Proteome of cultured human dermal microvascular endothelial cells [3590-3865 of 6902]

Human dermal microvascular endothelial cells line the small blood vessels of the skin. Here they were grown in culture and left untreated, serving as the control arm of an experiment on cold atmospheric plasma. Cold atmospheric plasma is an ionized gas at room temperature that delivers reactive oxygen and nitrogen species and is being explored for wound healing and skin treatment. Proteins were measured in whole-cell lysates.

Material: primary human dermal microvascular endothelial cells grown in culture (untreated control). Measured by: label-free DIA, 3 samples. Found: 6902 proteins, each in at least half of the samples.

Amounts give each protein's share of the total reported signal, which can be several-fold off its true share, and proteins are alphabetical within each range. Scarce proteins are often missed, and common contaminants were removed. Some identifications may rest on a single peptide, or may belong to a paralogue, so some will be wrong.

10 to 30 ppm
Symbol	Name
ABCC1	Multidrug resistance-associated protein 1
ABHD6	Monoacylglycerol lipase ABHD6
ABTB2	Ankyrin repeat and BTB/POZ domain-containing protein 2
ACAD8	Isobutyryl-CoA dehydrogenase, mitochondrial
ACBD3	Golgi resident protein GCP60
AFAP1	Actin filament-associated protein 1
ALG2	Alpha-1,3/1,6-mannosyltransferase ALG2
ALG3	Dol-P-Man:Man(5)GlcNAc(2)-PP-Dol alpha-1,3-mannosyltransferase
AMDHD2	N-acetylglucosamine-6-phosphate deacetylase
ANAPC1	Anaphase-promoting complex subunit 1
ANKZF1	tRNA endonuclease ANKZF1
ARFGEF2	Brefeldin A-inhibited guanine nucleotide-exchange protein 2
ARHGAP35	Rho GTPase-activating protein 35
ARID1B	AT-rich interactive domain-containing protein 1B
ARK2N	Protein ARK2N
ARMC9	LisH domain-containing protein ARMC9
ARRB1	Beta-arrestin-1
ASAP1	Arf-GAP with SH3 domain, ANK repeat and PH domain-containing protein 1
ATG9A	Autophagy-related protein 9A
ATP6V1D	V-type proton ATPase subunit D
AURKB	Aurora kinase B
BAG5	BAG family molecular chaperone regulator 5
BCAS2	Pre-mRNA-splicing factor SPF27
BCL3	B-cell lymphoma 3 protein
BCL7B	B-cell CLL/lymphoma 7 protein family member B
BDH1	D-beta-hydroxybutyrate dehydrogenase, mitochondrial
BIN3	Bridging integrator 3
C11orf98	Uncharacterized protein C11orf98
C12orf57	Protein C10
C1orf50	Uncharacterized protein C1orf50
CARD19	Caspase recruitment domain-containing protein 19
CARM1	Histone-arginine methyltransferase CARM1
CCDC43	Coiled-coil domain-containing protein 43
CCDC50	Coiled-coil domain-containing protein 50
CDC42BPA	Serine/threonine-protein kinase MRCK alpha
CDC42BPB	Serine/threonine-protein kinase MRCK beta
CDC42EP2	Cdc42 effector protein 2
CDC42EP4	Cdc42 effector protein 4
CDK5RAP1	Mitochondrial tRNA methylthiotransferase CDK5RAP1
CDKAL1	Threonylcarbamoyladenosine tRNA methylthiotransferase
CDYL	Chromodomain Y-like protein
CENPF	Centromere protein F
CERS5	Ceramide synthase 5
CETN2	Centrin-2
CFAP36	Cilia- and flagella-associated protein 36
CHAF1B	Chromatin assembly factor 1 subunit B
CHAMP1	Chromosome alignment-maintaining phosphoprotein 1
CHD7	Chromodomain-helicase-DNA-binding protein 7
CHKA	Choline kinase alpha
CHMP7	Charged multivesicular body protein 7
CIT	Citron Rho-interacting kinase
CKAP2L	Cytoskeleton-associated protein 2-like
CKB	Creatine kinase B-type
CLPP	ATP-dependent Clp protease proteolytic subunit, mitochondrial
CNPY3	Protein canopy homolog 3
CNTN1	Contactin-1
CNTNAP3	Contactin-associated protein-like 3
COMT	Catechol O-methyltransferase
CPNE2	Copine-2
CPNE7	Copine-7
CSRP2	Cysteine and glycine-rich protein 2
CT45A5	Cancer/testis antigen family 45 member A5
CTIF	CBP80/20-dependent translation initiation factor
CTSL	Procathepsin L
CUTC	Copper homeostasis protein cutC homolog
CYP20A1	Cytochrome P450 20A1
DBR1	Lariat debranching enzyme
DCAF13	DDB1- and CUL4-associated factor 13
DDX19B	ATP-dependent RNA helicase DDX19B
DDX31	ATP-dependent DNA helicase DDX31
DHPS	Deoxyhypusine synthase
DIAPH2	Protein diaphanous homolog 2
DMAC2	Distal membrane-arm assembly complex protein 2
DMAP1	DNA methyltransferase 1-associated protein 1
DNAJC21	DnaJ homolog subfamily C member 21
DPCD	Protein DPCD
ECI2	Enoyl-CoA delta isomerase 2
EGLN1	Egl nine homolog 1
EHBP1L1	EH domain-binding protein 1-like protein 1
ELP2	Elongator complex protein 2
ELP4	Elongator complex protein 4
EML3	Echinoderm microtubule-associated protein-like 3
ENG	Endoglin
ENSG00000255730	novel protein
EP400	E1A-binding protein p400
EPN2	Epsin-2
ERCC2	General transcription and DNA repair factor IIH helicase subunit XPD
ERLEC1	Endoplasmic reticulum lectin 1
F11R	Junctional adhesion molecule A
FAM114A1	Protein NOXP20
FAM136A	Protein FAM136A
FASTKD2	FAST kinase domain-containing protein 2, mitochondrial
FASTKD3	FAST kinase domain-containing protein 3, mitochondrial
FKBP1C	Peptidyl-prolyl cis-trans isomerase FKBP1C
FKBP5	Peptidyl-prolyl cis-trans isomerase FKBP5
FLAD1	FAD synthase
FLNC	Filamin-C
FMC1	Protein FMC1 homolog
FNTA	Protein farnesyltransferase/geranylgeranyltransferase type-1 subunit alpha
FOCAD	Focadhesin
FPGS	Folylpolyglutamate synthase, mitochondrial
FRYL	Protein furry homolog-like
FTSJ1	tRNA (cytidine(32)/guanosine(34)-2'-O)-methyltransferase
GCSH	Glycine cleavage system H protein, mitochondrial
GK	Glycerol kinase
GNPAT	Dihydroxyacetone phosphate acyltransferase
GNPDA2	Glucosamine-6-phosphate deaminase 2
GOLT1B	Vesicle transport protein GOT1B
GOSR1	Golgi SNAP receptor complex member 1
GPT2	Alanine aminotransferase 2
GSK3A	Glycogen synthase kinase-3 alpha
GTF2E1	General transcription factor IIE subunit 1
HARS2	Histidine--tRNA ligase, mitochondrial
HAS3	Hyaluronan synthase 3
HDDC2	5'-deoxynucleotidase HDDC2
HDHD2	Haloacid dehalogenase-like hydrolase domain-containing protein 2
HIF1AN	Hypoxia-inducible factor 1-alpha inhibitor
HNF1B	Hepatocyte nuclear factor 1-beta
HNRNPCL1	Heterogeneous nuclear ribonucleoprotein C-like 1
INTS12	Integrator complex subunit 12
IREB2	Iron-responsive element-binding protein 2
IRF2BP2	Interferon regulatory factor 2-binding protein 2
ISCA1	Iron-sulfur cluster assembly 1 homolog, mitochondrial
ISCA2	Iron-sulfur cluster assembly 2 homolog, mitochondrial
KDM2A	Lysine-specific demethylase 2A
KIAA1143	Uncharacterized protein KIAA1143
KIF14	Kinesin-like protein KIF14
KIF20B	Kinesin-like protein KIF20B
KIF22	Kinesin-like protein KIF22
KIF23	Kinesin-like protein KIF23
KNSTRN	Small kinetochore-associated protein
LAMB3	Laminin subunit beta-3
LPGAT1	Acyl-CoA:lysophosphatidylglycerol acyltransferase 1
LRP10	Low-density lipoprotein receptor-related protein 10
LRRFIP2	Leucine-rich repeat flightless-interacting protein 2
LSM4	U6 snRNA-associated Sm-like protein LSm4
LUC7L	Putative RNA-binding protein Luc7-like 1
LYPLAL1	Lysophospholipase-like protein 1
MAP3K7	Mitogen-activated protein kinase kinase kinase 7
MARK3	MAP/microtubule affinity-regulating kinase 3
MED30	Mediator of RNA polymerase II transcription subunit 30
METTL3	N(6)-adenosine-methyltransferase catalytic subunit METTL3
MICALL1	MICAL-like protein 1
MLF2	Myeloid leukemia factor 2
MMAB	Corrinoid adenosyltransferase MMAB
MMP14	Matrix metalloproteinase-14
MOB4	MOB-like protein phocein
MOSPD2	Motile sperm domain-containing protein 2
MRM3	rRNA methyltransferase 3, mitochondrial
MRPL3	Large ribosomal subunit protein uL3m
MRPS15	Small ribosomal subunit protein uS15m
MTG2	Mitochondrial ribosome-associated GTPase 2
MYO18A	Unconventional myosin-XVIIIa
NACC1	Nucleus accumbens-associated protein 1
NARS2	Asparaginyl-tRNA synthetase
NCKIPSD	NCK-interacting protein with SH3 domain
NCS1	Neuronal calcium sensor 1
NDC1	Nucleoporin NDC1
NGDN	Neuroguidin
NME4	Nucleoside diphosphate kinase, mitochondrial
NOP10	H/ACA ribonucleoprotein complex subunit 3
NSA2	Ribosome biogenesis protein NSA2 homolog
NT5C	5'(3')-deoxyribonucleotidase, cytosolic type
NT5DC2	5'-nucleotidase domain-containing protein 2
NUDT16	U8 snoRNA-decapping enzyme
NYAP1	Neuronal tyrosine-phosphorylated phosphoinositide-3-kinase adapter 1
OARD1	ADP-ribose glycohydrolase OARD1
OS9	Protein OS-9
OSBPL1A	Oxysterol-binding protein-related protein 1
OSMR	Oncostatin-M-specific receptor subunit beta
OTUD6B	Deubiquitinase OTUD6B
P3H2	Prolyl 3-hydroxylase 2
PACS1	Phosphofurin acidic cluster sorting protein 1
PAK1IP1	p21-activated protein kinase-interacting protein 1
PCM1	Pericentriolar material 1 protein
PDCD2	Programmed cell death protein 2
PDGFD	Platelet-derived growth factor D
PEX16	Peroxisomal membrane protein PEX16
PEX19	Peroxisomal biogenesis factor 19
PHACTR4	Phosphatase and actin regulator 4
PHLDB2	Pleckstrin homology-like domain family B member 2
PIGT	GPI-anchor transamidase component PIGT
PIGU	GPI-anchor transamidase component PIGU
PIP5K1A	Phosphatidylinositol 4-phosphate 5-kinase type-1 alpha
PLD2	Phospholipase D2
PLEK2	Pleckstrin-2
PLRG1	Pleiotropic regulator 1
PM20D2	Xaa-Arg dipeptidase
POLD3	DNA polymerase delta subunit 3
POLR3C	DNA-directed RNA polymerase III subunit RPC3
PPIL1	Peptidyl-prolyl cis-trans isomerase-like 1
PPM1A	Protein phosphatase 1A
PPP6C	Serine/threonine-protein phosphatase 6 catalytic subunit
PRIM2	DNA primase large subunit
PRKAB1	5'-AMP-activated protein kinase subunit beta-1
PRKAG1	5'-AMP-activated protein kinase subunit gamma-1
PRKRA	Interferon-inducible double-stranded RNA-dependent protein kinase activator A
PRTFDC1	Phosphoribosyltransferase domain-containing protein 1
PSMD10	26S proteasome non-ATPase regulatory subunit 10
PTER	N-acetyltaurine hydrolase
PTPN14	Tyrosine-protein phosphatase non-receptor type 14
PTRH1	Peptidyl-tRNA hydrolase
PTRH2	Peptidyl-tRNA hydrolase 2, mitochondrial
PURB	Transcriptional regulator protein Pur-beta
RAB11FIP5	Rab11 family-interacting protein 5
RAB27A	Ras-related protein Rab-27A
RABEP1	Rab GTPase-binding effector protein 1
RANBP10	Ran-binding protein 10
RANBP9	Ran-binding protein 9
RBBP5	Retinoblastoma-binding protein 5
RCOR1	REST corepressor 1
RFC1	Replication factor C subunit 1
RFX1	MHC class II regulatory factor RFX1
RNF20	E3 ubiquitin-protein ligase BRE1A
RNF40	E3 ubiquitin-protein ligase BRE1B
RPAIN	RPA-interacting protein
RPS6KB1	Ribosomal protein S6 kinase beta-1
RRAGC	Ras-related GTP-binding protein C
RRP8	Ribosomal RNA-processing protein 8
SCARB1	Scavenger receptor class B member 1
SDC4	Syndecan-4
SETD1A	Histone-lysine N-methyltransferase SETD1A
SFSWAP	Splicing factor, suppressor of white-apricot homolog
SKA3	Spindle and kinetochore-associated protein 3
SLC12A2	Solute carrier family 12 member 2
SLC12A4	Solute carrier family 12 member 4
SLC25A19	Mitochondrial thiamine pyrophosphate carrier
SLC30A1	Proton-coupled zinc antiporter SLC30A1
SLC35E1	Solute carrier family 35 member E1
SLMAP	Sarcolemmal membrane-associated protein
SNX11	Sorting nexin-11
SPART	Spartin
SPIN2A	Spindlin-2A
SPRY4	Protein sprouty homolog 4
SPRYD4	SPRY domain-containing protein 4
SRP19	Signal recognition particle 19 kDa protein
SSU72	RNA polymerase II subunit A C-terminal domain phosphatase SSU72
STARD3NL	STARD3 N-terminal-like protein
SZRD1	SUZ RNA-binding domain-containing
TAOK3	Serine/threonine-protein kinase TAO3
TBL1XR1	F-box-like/WD repeat-containing protein TBL1XR1
TELO2	Telomere length regulation protein TEL2 homolog
TGOLN2	Trans-Golgi network integral membrane protein 2
TMEM223	Transmembrane protein 223
TOE1	Target of EGR1 protein 1
TONSL	Tonsoku-like protein
TOR1A	Torsin-1A
TRAPPC1	Trafficking protein particle complex subunit 1
TRERF1	Transcriptional-regulating factor 1
TRIM21	E3 ubiquitin-protein ligase TRIM21
TRIM32	E3 ubiquitin-protein ligase TRIM32
TSFM	Elongation factor Ts, mitochondrial
TSPAN3	Tetraspanin-3
TSR3	18S rRNA aminocarboxypropyltransferase
TTC38	Tetratricopeptide repeat protein 38
TTI1	TELO2-interacting protein 1 homolog
TTK	Dual specificity protein kinase TTK
TYW5	tRNA wybutosine-synthesizing protein 5
UBAC1	Ubiquitin-associated domain-containing protein 1
UBQLN1	Ubiquilin-1
UBTD2	Ubiquitin domain-containing protein 2
UBXN4	UBX domain-containing protein 4
UNC119B	Protein unc-119 homolog B
UPF3B	Regulator of nonsense transcripts 3B
USP48	Ubiquitin carboxyl-terminal hydrolase 48
UTP3	Something about silencing protein 10
WASHC2A	WASH complex subunit 2A
WASL	Actin nucleation-promoting factor WASL
WDR81	WD repeat-containing protein 81
WDR91	WD repeat-containing protein 91
ZC3H18	Zinc finger CCCH domain-containing protein 18
ZC3HC1	Zinc finger C3HC-type protein 1
ZMYND8	MYND-type zinc finger-containing chromatin reader ZMYND8
ZNF281	Zinc finger protein 281
ZNFX1	NFX1-type zinc finger-containing protein 1
ZNRF2	E3 ubiquitin-protein ligase ZNRF2